**hmgA (Homogentisate 1,2-dioxygenase), Pseudomonas putida [Q88E47]**

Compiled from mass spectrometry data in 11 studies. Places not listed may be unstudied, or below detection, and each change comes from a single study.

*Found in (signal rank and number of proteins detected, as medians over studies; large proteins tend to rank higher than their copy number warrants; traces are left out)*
- cultured cells; #920 of 2100 (9 studies, middle half 530 to 1300)

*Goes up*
- acetate vs glucose as carbon source, in Pseudomonas putida KT2440 wild-type strain cultures: quantified only in WT acetate (n=3)
- 24 h vs 8 h in deepwell plates, in Pseudomonas putida KT2440 engineered strain 2595: 8.9x (n=3)
- 48 h vs 8 h in deepwell plates, in Pseudomonas putida KT2440 engineered strain 2595: 11x (n=3)
- acetate vs glucose as sole carbon source, in rhamnolipid-producing Pseudomonas putida JAG1 (KT2440 derivative) cells grown in M9 mineral medium: 2x (n=5)

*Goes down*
- gacA deletion vs parent strain, in engineered Pseudomonas putida KT2440 strain 2162 cells: 6.4x (n=4)
- CRISPRi PP_0368+PP_0437 vs control strain, in Pseudomonas putida KT2440 CRISPRi strains engineered for isoprenol production: quantified only in control (n=3)
- CRISPRi PP_0751+PP_0815+PP_4189 vs control strain, in Pseudomonas putida KT2440 CRISPRi strains engineered for isoprenol production: quantified only in control (n=3)
- CRISPRi PP_0751+PP_4192 vs control strain, in Pseudomonas putida KT2440 CRISPRi strains engineered for isoprenol production: quantified only in control (n=3)
- CRISPRi PP_0812+PP_0813+PP_0814 vs control strain, in Pseudomonas putida KT2440 CRISPRi strains engineered for isoprenol production: 2.1x (n=3)
- CRISPRi PP_0812+PP_0813+PP_4189 vs control strain, in Pseudomonas putida KT2440 CRISPRi strains engineered for isoprenol production: 2.4x (n=3)
- 0.5 uM PQQ vs DMSO, start-phase culture, in Pseudomonas putida KT2440 cells: 7.5x (n=4)
- 50 uM PQQ vs DMSO, start-phase culture, in Pseudomonas putida KT2440 cells: 9.6x (n=4)